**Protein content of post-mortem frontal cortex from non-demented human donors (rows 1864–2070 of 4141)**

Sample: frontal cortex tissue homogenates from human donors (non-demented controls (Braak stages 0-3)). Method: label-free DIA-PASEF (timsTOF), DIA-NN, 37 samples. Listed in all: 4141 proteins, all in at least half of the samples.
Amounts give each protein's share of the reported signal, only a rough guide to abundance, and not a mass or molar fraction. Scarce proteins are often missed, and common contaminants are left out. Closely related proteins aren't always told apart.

NAP1L5: 68 ppm; LACTB2: 68 ppm; SAA1: 68 ppm; COPZ1: 68 ppm; GOSR2: 68 ppm; BCKDHB: 68 ppm; KLC1: 67 ppm; YIPF5: 67 ppm; EIF4H: 67 ppm; SCRG1: 67 ppm, seen in 35 of 37; GOSR1: 67 ppm; NOVA2: 67 ppm; LAMP5: 67 ppm; PSMD5: 67 ppm; CHGB: 67 ppm; ACP2: 67 ppm; DARS2: 67 ppm.
SLC2A13: 67 ppm; FAM136A: 67 ppm; TPD52L2: 67 ppm; PSMD13: 66 ppm; SLC25A1: 66 ppm; PDP1: 66 ppm; AKR1C3: 66 ppm; TIMM8A: 66 ppm; SURF4: 66 ppm; NT5C2: 66 ppm; BSDC1: 66 ppm; VTN: 66 ppm, seen in 36 of 37; AHNAK2: 66 ppm; TTYH3: 66 ppm; APPL2: 66 ppm; CAB39L: 66 ppm; CTSZ: 65 ppm.
DCPS: 65 ppm; ANLN: 65 ppm; POLR2M: 65 ppm; CNN1: 65 ppm, seen in 36 of 37; GSK3A: 65 ppm; RPS8: 65 ppm; ADGRG1: 65 ppm; BAG3: 65 ppm; FAAH: 65 ppm; SHTN1: 65 ppm; ADIRF: 65 ppm; MICOS13: 65 ppm; ANK1: 65 ppm; ASL: 65 ppm; SENP8: 64 ppm; PMM1: 64 ppm; MT-ND1: 64 ppm.
PPP1R1B: 64 ppm; RPL7: 64 ppm; SRSF4: 64 ppm; AGRN: 64 ppm; PCYT1A: 64 ppm; CRELD1: 64 ppm; RPL21: 64 ppm; CHPF2: 64 ppm, seen in 36 of 37; STMN2: 64 ppm; JPT1: 64 ppm; CBR4: 64 ppm; ARL2: 64 ppm; RRAS: 64 ppm; BCAT1: 64 ppm; SNRPB/SNRPN: 64 ppm; TNPO1: 64 ppm; SNX4: 64 ppm.
TMEM43: 64 ppm; RPL3: 64 ppm; RRAGA: 64 ppm; KYAT1: 64 ppm; PIR: 64 ppm; HTRA2: 64 ppm; SORCS1: 64 ppm; TFAM: 64 ppm; MIX23: 64 ppm; PACS2: 64 ppm; OSBP: 63 ppm; HSD17B8: 63 ppm; CCDC124: 63 ppm; PNPLA8: 63 ppm; RBKS: 63 ppm; GALT: 63 ppm; GK: 63 ppm.
MRPL50: 63 ppm, seen in 35 of 37; RPS7: 63 ppm; PTP4A2: 63 ppm; NUDT9: 63 ppm; DIS3L2: 63 ppm; PLPP3: 63 ppm; EXOC1: 63 ppm; PRXL2B: 63 ppm; RPS15A: 63 ppm; CCDC51: 63 ppm; COPE: 63 ppm; DENND4C: 63 ppm; PTGR3: 63 ppm; CERS1: 63 ppm; FAM169A: 63 ppm; KARS1: 62 ppm; SPG7: 62 ppm.
MOGS: 62 ppm; ERI3: 62 ppm; NPLOC4: 62 ppm; EDIL3: 62 ppm; RPA3: 62 ppm; CCDC47: 62 ppm; PICALM: 62 ppm; MSRA: 62 ppm; ABLIM2: 62 ppm; RSU1: 62 ppm; APOB: 62 ppm; GSPT1: 62 ppm; INPP5A: 62 ppm; M6PR: 62 ppm; DTNA: 62 ppm; CAMKK1: 62 ppm; GPT: 61 ppm.
SERPINB6: 61 ppm; GLG1: 61 ppm; COMT: 61 ppm; ESYT2: 61 ppm; FARP1: 61 ppm; NDUFA3: 61 ppm; TJP1: 61 ppm; GBA1: 61 ppm; PRNP: 61 ppm; RNMT: 61 ppm; ANP32A: 61 ppm; CIRBP: 61 ppm; PIK3R4: 61 ppm; CSPG4: 60 ppm; BCS1L: 60 ppm; NT5DC1: 60 ppm; SRP54: 60 ppm.
GABRG2: 60 ppm; SRP9: 60 ppm; EPHA4: 60 ppm; CKAP5: 60 ppm; CAPN5: 60 ppm; SRSF1: 60 ppm; DCLK2: 60 ppm; PIN4: 60 ppm; RPS11: 60 ppm; INPP1: 60 ppm; CACNA1A: 60 ppm; DNM2: 60 ppm; PSMB2: 60 ppm; SLC14A1: 60 ppm; UFL1: 60 ppm, seen in 34 of 37; MADD: 60 ppm; RPL27: 60 ppm, seen in 36 of 37.
TMED4: 60 ppm; PABPC4: 60 ppm; CTSL: 59 ppm; TOMM34: 59 ppm; TARS1: 59 ppm; RELCH: 59 ppm; F2: 59 ppm; SDCBP: 59 ppm; RNF7: 59 ppm; MTX3: 59 ppm; CPNE4: 59 ppm; PTGES2: 59 ppm; NDUFAF5: 59 ppm; PPAT: 59 ppm; ATP6V1G1: 59 ppm; TESC: 59 ppm; METAP2: 59 ppm.
CUL1: 59 ppm; PACS1: 59 ppm; PLCL1: 59 ppm; RPL11: 59 ppm; ENTPD3: 59 ppm; WDR77: 59 ppm; MTMR12: 59 ppm; FSD1: 58 ppm; PSMD10: 58 ppm; GAA: 58 ppm; GPR158: 58 ppm; ITGB2: 58 ppm; CYBRD1: 58 ppm; HMGB2: 58 ppm; NEFH: 58 ppm; FXN: 58 ppm; MKKS: 58 ppm, seen in 36 of 37.
MRPL12: 58 ppm; B3GAT3: 58 ppm, seen in 36 of 37; CACNG3: 58 ppm, seen in 31 of 37; EPHX2: 58 ppm; ADGRL1: 58 ppm; SHPK: 57 ppm; GRIPAP1: 57 ppm; RGS12: 57 ppm, seen in 35 of 37; S100A10: 57 ppm; BLMH: 57 ppm; NPTXR: 57 ppm; DHX9: 57 ppm; SCAMP3: 57 ppm; SIRT3: 57 ppm; ARFIP2: 57 ppm; FOLH1: 57 ppm; APOA4: 57 ppm.
SPRYD4: 57 ppm; LAMTOR2: 57 ppm; TTYH2: 57 ppm.